## Ndufa1, NADH dehydrogenase (ubiquinone) 1 alpha subcomplex, 1 in Rattus norvegicus [ENSRNOP00000058212]

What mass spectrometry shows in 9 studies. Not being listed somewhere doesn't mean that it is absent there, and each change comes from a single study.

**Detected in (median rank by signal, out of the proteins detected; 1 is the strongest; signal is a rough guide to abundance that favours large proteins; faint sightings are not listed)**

kidney; no. 1000 of 5300 (2 studies, 660 to 1400)
primary hepatocytes; no. 700 of 2200 (1 study)
cerebellar white matter; no. 1200 of 4900 (1 study)
left ventricle; no. 1300 of 5400 (1 study)
cerebellum molecular layer; no. 1300 of 5100 (1 study)
right ventricle; no. 1900 of 5300 (1 study)
hippocampus; no. 2600 of 8900 (2 studies, 1200 to 4100)
liver; no. 1900 of 3900 (2 studies, 1400 to 2300)
right atrium; no. 3300 of 5700 (1 study)
left atrium; no. 3500 of 5600 (1 study)

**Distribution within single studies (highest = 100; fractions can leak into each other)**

left ventricle 100, right ventricle 46, left atrium 11, right atrium 10

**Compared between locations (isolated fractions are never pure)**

left atrium vs left ventricle [heart tissue of rats]: 8.3-fold lower (n=3)
right atrium vs right ventricle [heart tissue of rats]: 3.5-fold lower (n=3)